# CELE_T01C3.2 – Transcription and mRNA export factor ENY2, Caenorhabditis elegans [Q22056]

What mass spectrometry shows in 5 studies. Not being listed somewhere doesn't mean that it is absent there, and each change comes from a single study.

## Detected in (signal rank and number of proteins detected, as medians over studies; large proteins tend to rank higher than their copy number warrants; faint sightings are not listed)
• whole organism — no. 2000 of 4500 (1 study)
• young adult — no. 3000 of 5200 (2 studies, 2700 to 3300)

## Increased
• whole adult C. elegans worms; day 5 vs day 1 of adulthood, wild type: 5.7-fold (n=4)

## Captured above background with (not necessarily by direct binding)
• streptavidin pull-downs of biotinylated proteins from whole Caenorhabditis elegans animals; DAF-16::TurboID pull-down vs control line pull-down, wild-type background: quantified only in DAF-16 wild type (n=3)
• streptavidin pull-downs of biotinylated proteins from whole Caenorhabditis elegans animals; DAF-16::TurboID pull-down in daf-2(e1370) vs control line pull-down: quantified only in DAF-16 daf-2 (n=3)